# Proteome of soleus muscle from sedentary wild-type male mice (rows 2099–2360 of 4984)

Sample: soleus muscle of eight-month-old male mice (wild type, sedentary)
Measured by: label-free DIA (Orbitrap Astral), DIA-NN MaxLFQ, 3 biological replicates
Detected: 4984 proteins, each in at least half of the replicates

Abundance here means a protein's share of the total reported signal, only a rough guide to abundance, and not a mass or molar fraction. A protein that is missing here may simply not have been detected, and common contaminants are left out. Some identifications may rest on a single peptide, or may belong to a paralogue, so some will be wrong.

gene_name	protein_name	abundance (ppm)
Mapk3	Mitogen-activated protein kinase 3	23
Nomo1	BOS complex subunit NOMO1	23
Gmfb	Glia maturation factor beta	23
Mtif2	Translation initiation factor IF-2, mitochondrial	23
Mrpl48	Large ribosomal subunit protein mL48	23
Surf6	Surfeit locus protein 6	23
Hif1an	Hypoxia-inducible factor 1-alpha inhibitor	23
Scrn2	Secernin-2	23
Wbp2	WW domain-binding protein 2	23
Cars2	Probable cysteine--tRNA ligase, mitochondrial	23
Clic1	Chloride intracellular channel protein 1	23
Guf1	Translation factor Guf1, mitochondrial	23
Lrp1	Prolow-density lipoprotein receptor-related protein 1	22
Ewsr1	RNA-binding protein EWS	22
Btf3	Transcription factor BTF3	22
Fkbp2	Peptidyl-prolyl cis-trans isomerase FKBP2	22
Snrnp200	U5 small nuclear ribonucleoprotein 200 kDa helicase	22
Lpp	Lipoma-preferred partner homolog	22
Appl1	DCC-interacting protein 13-alpha	22
Mrps7	Small ribosomal subunit protein uS7m	22
QNG1	Queuosine 5'-phosphate N-glycosylase/hydrolase	22
Nxn	Nucleoredoxin	22
Bola1	BolA-like protein 1	22
Rhot1	Mitochondrial Rho GTPase 1	22
Gnpat	Dihydroxyacetone phosphate acyltransferase	22
Ltbp4	Latent-transforming growth factor beta-binding protein 4	22
Ak4	Adenylate kinase 4, mitochondrial	22
Eif4a3	Eukaryotic initiation factor 4A-III	22
Dhrs7b	Dehydrogenase/reductase SDR family member 7B	22
Uba6	Ubiquitin-like modifier-activating enzyme 6	22
Mrpl15	Large ribosomal subunit protein uL15m	22
Ddah2	Putative hydrolase DDAH2	22
Ppp6c	Serine/threonine-protein phosphatase 6 catalytic subunit	22
Cisd3	CDGSH iron-sulfur domain-containing protein 3, mitochondrial	22
Gclm	Glutamate--cysteine ligase regulatory subunit	22
Ppp1r12a	Protein phosphatase 1 regulatory subunit 12A	22
Numa1	Nuclear mitotic apparatus protein 1	22
Mrpl51	Large ribosomal subunit protein mL51	22
Parva	Alpha-parvin	22
Sec61b	Protein transport protein Sec61 subunit beta	22
Homer1	Homer protein homolog 1	22
Uaca	Uveal autoantigen with coiled-coil domains and ankyrin repeats	22
Abhd14b	Putative protein-lysine deacylase ABHD14B	22
Cd151	CD151 antigen	22
Atg7	Ubiquitin-like modifier-activating enzyme ATG7	22
Pts	6-pyruvoyl tetrahydrobiopterin synthase	22
Smpd2	Sphingomyelin phosphodiesterase 2	22
Tmx2	Thioredoxin-related transmembrane protein 2	22
Enpep	Glutamyl aminopeptidase	22
Txndc17	Thioredoxin domain-containing protein 17	22
Lman2l	VIP36-like protein	22
Mipep	Mitochondrial intermediate peptidase	22
Ppp1r2	Protein phosphatase inhibitor 2	22
Ctnna1	Catenin alpha-1	22
Ass1	Argininosuccinate synthase	22
Atp6v0a1	V-type proton ATPase 116 kDa subunit a 1	22
Sec23ip	SEC23-interacting protein	22
Pcnt	Pericentrin	22
Dtnb/Dtna	Dystrobrevin beta	22
Ank2	Ankyrin-2	22
Chordc1	Cysteine and histidine-rich domain-containing protein 1	22
Strbp/Ilf3	Spermatid perinuclear RNA-binding protein	22
Tmem63b	Mechanosensitive cation channel TMEM63B	22
Fbxo40	F-box only protein 40	22
Igbp1	Immunoglobulin-binding protein 1	22
Smyd2	N-lysine methyltransferase SMYD2	22
Bub3	Mitotic checkpoint protein BUB3	22
Ap1m1	AP-1 complex subunit mu-1	22
Hmgb2	High mobility group protein B2	21
Ppp6r3	Serine/threonine-protein phosphatase 6 regulatory subunit 3	21
Guk1	Guanylate kinase	21
Ube2r2	Ubiquitin-conjugating enzyme E2 R2	21
Thy1	Thy-1 membrane glycoprotein	21
Tmx1	Thioredoxin-related transmembrane protein 1	21
Ppp2r5c	Serine/threonine-protein phosphatase 2A 56 kDa regulatory subunit gamma isoform	21
Mrps24	Small ribosomal subunit protein uS3m	21
Tmx4	Thioredoxin-related transmembrane protein 4	21
Rap2b	Ras-related protein Rap-2b	21
Ndufaf5	Arginine-hydroxylase NDUFAF5, mitochondrial	21
Edc3	Enhancer of mRNA-decapping protein 3	21
Ace	Angiotensin-converting enzyme	21
Rps6ka3	Ribosomal protein S6 kinase alpha-3	21
Kcnma1	Calcium-activated potassium channel subunit alpha-1	21
Igfbp7	Insulin-like growth factor-binding protein 7	21
Emc3	ER membrane protein complex subunit 3	21
Nckap1	Nck-associated protein 1	21
Hprt1	Hypoxanthine-guanine phosphoribosyltransferase	21
Cpne1	Copine-1	21
Alkbh3	Alpha-ketoglutarate-dependent dioxygenase alkB homolog 3	21
Serpind1	Heparin cofactor 2	21
Thrap3	Thyroid hormone receptor-associated protein 3	21
Lama5	Laminin subunit alpha-5	21
Vps18	Vacuolar protein sorting-associated protein 18 homolog	21
Tars3	Threonine--tRNA ligase 2, cytoplasmic	21
Mrps31	Small ribosomal subunit protein mS31	21
Nes	Nestin	21
Dcaf11	DDB1- and CUL4-associated factor 11	21
Slc37a4	Solute carrier family 37 (glucose-6-phosphate transporter), member 4	21
Mlf2	Myeloid leukemia factor 2	21
Tor1aip2	Torsin-1A-interacting protein 2	21
Pgm2	Phosphopentomutase	21
Atpaf1	ATP synthase mitochondrial F1 complex assembly factor 1	21
Hnrnpab	Heterogeneous nuclear ribonucleoprotein A/B	21
Fn3k	Fructosamine-3-kinase	21
Naa10	N-alpha-acetyltransferase 10	21
Gpatch8	G patch domain-containing protein 8	21
Magoh/Magohb	Protein mago nashi homolog	21
Pdcd10	Programmed cell death protein 10	21
Aup1	Lipid droplet-regulating VLDL assembly factor AUP1	21
Lrrc20	Leucine-rich repeat-containing protein 20	21
Myl6	Myosin light polypeptide 6	21
Yif1b	Protein YIF1B	21
Ddo	D-aspartate oxidase	21
Elp1	Elongator complex protein 1	21
Mrps6	Small ribosomal subunit protein bS6m	21
Cul1	Cullin-1	21
Rap2c	Ras-related protein Rap-2c	21
Utrn	Utrophin	21
Enpp1	Ectonucleotide pyrophosphatase/phosphodiesterase family member 1	21
Gatb	Glutamyl-tRNA(Gln) amidotransferase subunit B, mitochondrial	21
Prdx4	Peroxiredoxin-4	21
Pex14	Peroxisomal membrane protein PEX14	21
Emc2	ER membrane protein complex subunit 2	21
Rilpl1	RILP-like protein 1	21
Kpna6/Kpna1	Importin subunit alpha-7	21
Pak2	Serine/threonine-protein kinase PAK 2	21
Ppm1f	Protein phosphatase 1F	21
Gclc	Glutamate--cysteine ligase catalytic subunit	21
Erap1	Endoplasmic reticulum aminopeptidase 1	20
Paip1	Polyadenylate-binding protein-interacting protein 1	20
Thg1l	Probable tRNA(His) guanylyltransferase	20
Fbn2	Fibrillin-2	20
Plcd1	1-phosphatidylinositol 4,5-bisphosphate phosphodiesterase delta-1	20
Cnn3	Calponin-3	20
Ddah1	N(G),N(G)-dimethylarginine dimethylaminohydrolase 1	20
Parp4	Protein mono-ADP-ribosyltransferase PARP4	20
Qrsl1	Glutamyl-tRNA(Gln) amidotransferase subunit A, mitochondrial	20
Mcam	Cell surface glycoprotein MUC18	20
Nrbp1	Nuclear receptor-binding protein	20
Atp6v0d1	V-type proton ATPase subunit d 1	20
Pgrmc2	Membrane-associated progesterone receptor component 2	20
Erp29	Endoplasmic reticulum resident protein 29	20
Ddx21	Nucleolar RNA helicase 2	20
Coq4	Ubiquinone biosynthesis protein COQ4 homolog, mitochondrial	20
Nherf2	Na(+)/H(+) exchange regulatory cofactor NHE-RF2	20
Ruvbl2	RuvB-like 2	20
Eif1ax	Eukaryotic translation initiation factor 1A, X-chromosomal	20
Tbrg4	FAST kinase domain-containing protein 4	20
Stx12	Syntaxin-12	20
Echdc3	Enoyl-CoA hydratase domain-containing protein 3, mitochondrial	20
Naa25	N-alpha-acetyltransferase 25, NatB auxiliary subunit	20
Nhlrc2	NHL repeat-containing protein 2	20
Mrpl13	Large ribosomal subunit protein uL13m	20
Trappc3	Trafficking protein particle complex subunit 3	20
Itsn1	Intersectin-1	20
Smdt1	Essential MCU regulator, mitochondrial	20
Spg7	Mitochondrial inner membrane m-AAA protease component paraplegin	20
Stt3b	Dolichyl-diphosphooligosaccharide--protein glycosyltransferase subunit STT3B	20
Ppp2r5b	Serine/threonine-protein phosphatase 2A 56 kDa regulatory subunit beta isoform	20
Yap1	Transcriptional coactivator YAP1	20
Mcat	Malonyl-CoA-acyl carrier protein transacylase, mitochondrial	20
Tomm40l	Mitochondrial import receptor subunit TOM40B	20
Cox15	Heme A synthase COX15	20
Dusp29	Dual specificity phosphatase 29	20
Tm9sf3	Transmembrane 9 superfamily member 3	20
Rragd/Rragc	Ras-related GTP-binding protein D	20
Phyh	Phytanoyl-CoA dioxygenase, peroxisomal	20
Carhsp1	Calcium-regulated heat stable protein 1	20
Uckl1	Uridine-cytidine kinase-like 1	20
Nudt8	Mitochondrial coenzyme A diphosphatase NUDT8	20
Ube2i	SUMO-conjugating enzyme UBC9	20
Ca4	Carbonic anhydrase 4	20
U2af2	Splicing factor U2AF 65 kDa subunit	20
Inpp1	Inositol polyphosphate 1-phosphatase	20
Abhd12	Lysophosphatidylserine lipase ABHD12	20
Nudt3	Diphosphoinositol polyphosphate phosphohydrolase 1	20
Dcaf6	DDB1- and CUL4-associated factor 6	20
Gmppb	Mannose-1-phosphate guanylyltransferase catalytic subunit beta	20
Dennd2c	DENN domain-containing protein 2C	20
Puf60	Poly(U)-binding-splicing factor PUF60	20
Sf3a1	Splicing factor 3A subunit 1	20
Art1	GPI-linked NAD(P)(+)--arginine ADP-ribosyltransferase 1	20
Sec61a1	Protein transport protein Sec61 subunit alpha isoform 1	20
Sod3	Extracellular superoxide dismutase [Cu-Zn]	20
Eftud2	116 kDa U5 small nuclear ribonucleoprotein component	19
Nudt14	Uridine diphosphate glucose pyrophosphatase NUDT14	19
Prkca	Protein kinase C alpha type	19
Metap1	Methionine aminopeptidase 1	19
Plin5	Perilipin-5	19
Rfk	Riboflavin kinase	19
Vps13a	Intermembrane lipid transfer protein VPS13A	19
Tbc1d4	TBC1 domain family member 4	19
Usp4	Ubiquitin carboxyl-terminal hydrolase 4	19
Igha	Immunoglobulin heavy constant alpha	19
Ppm1g	Protein phosphatase 1G	19
Anp32e	Acidic leucine-rich nuclear phosphoprotein 32 family member E	19
Pgpep1	Pyroglutamyl-peptidase 1	19
Ubqln2	Ubiquilin-2	19
Flii	Protein flightless-1 homolog	19
Fhod1	FH1/FH2 domain-containing protein 1	19
Ensa	Alpha-endosulfine	19
Stard7	StAR-related lipid transfer protein 7, mitochondrial	19
Hax1	HCLS1-associated protein X-1	19
Itih4	Inter alpha-trypsin inhibitor, heavy chain 4	19
Slc30a9	Proton-coupled zinc antiporter SLC30A9, mitochondrial	19
Hscb	Iron-sulfur cluster co-chaperone protein HscB	19
Snrpd3	Small nuclear ribonucleoprotein Sm D3	19
Coro7	Coronin-7	19
Trappc4	Trafficking protein particle complex subunit 4	19
Cav2	Caveolin-2	19
Abcd1	ATP-binding cassette sub-family D member 1	19
Snx5	Sorting nexin-5	19
Wnk1	Serine/threonine-protein kinase WNK1	19
Babam1	BRISC and BRCA1-A complex member 1	19
Spcs3	Signal peptidase complex subunit 3	19
Ccny	Cyclin-Y	19
Dmac2l	ATP synthase subunit s, mitochondrial	19
Cpne3	Copine-3	19
Slc25a35	Solute carrier family 25 member 35	19
Thyn1	Thymocyte nuclear protein 1	19
Paox	Peroxisomal N(1)-acetyl-spermine/spermidine oxidase	19
Usp7	Ubiquitin carboxyl-terminal hydrolase 7	19
Lsm8	U6 snRNA-associated Sm-like protein LSm8	19
Ppox	Protoporphyrinogen oxidase	19
Septin9	Septin-9	19
Vps4a	Vacuolar protein sorting-associated protein 4A	19
Atpaf2	ATP synthase mitochondrial F1 complex assembly factor 2	19
Vps16	Vacuolar protein sorting-associated protein 16 homolog	19
Pakap	PALM2-AKAP2 fusion protein	19
C1qtnf9	Complement C1q and tumor necrosis factor-related protein 9	19
Acsl6	Long-chain-fatty-acid--CoA ligase 6	19
Parp12	Protein mono-ADP-ribosyltransferase PARP12	19
Gna13	Guanine nucleotide-binding protein subunit alpha-13	19
Mrps11	Small ribosomal subunit protein uS11m	19
Rab3gap2	Rab3 GTPase-activating protein non-catalytic subunit	19
Serf2	Small EDRK-rich factor 2	19
Actl6a	Actin-like protein 6A	19
Bckdk	Branched-chain alpha-ketoacid dehydrogenase kinase	19
Sra1	Steroid receptor RNA activator 1	19
Stx8	Syntaxin-8	19
Copg1	Coatomer subunit gamma-1	19
Tnpo1/Tnpo2	Transportin-1	19
Gar1	H/ACA ribonucleoprotein complex subunit 1	19
Usp2	Ubiquitin carboxyl-terminal hydrolase 2	19
Add1	Alpha-adducin	19
Hnrnpr	Heterogeneous nuclear ribonucleoprotein R	19
Srp68	Signal recognition particle subunit SRP68	19
Cds2	Phosphatidate cytidylyltransferase 2	19
Scfd2	Sec1 family domain-containing protein 2	19
Col6a6	Collagen alpha-6(VI) chain	19
Ubap2l	Ubiquitin-associated protein 2-like	19
Chmp1a	Charged multivesicular body protein 1a	19
H2ac21	Histone H2A type 2-B	19
Acot11	Acyl-coenzyme A thioesterase 11	19
Sf3b2	Splicing factor 3B subunit 2	19
Mrps10	Small ribosomal subunit protein uS10m	19
Mospd1	Motile sperm domain-containing protein 1	18
Hint3	Adenosine 5'-monophosphoramidase HINT3	18
Arfgef2	Brefeldin A-inhibited guanine nucleotide-exchange protein 2	18
Itgb4	Integrin beta-4	18
Snf8	Vacuolar-sorting protein SNF8	18
Snu13	NHP2-like protein 1	18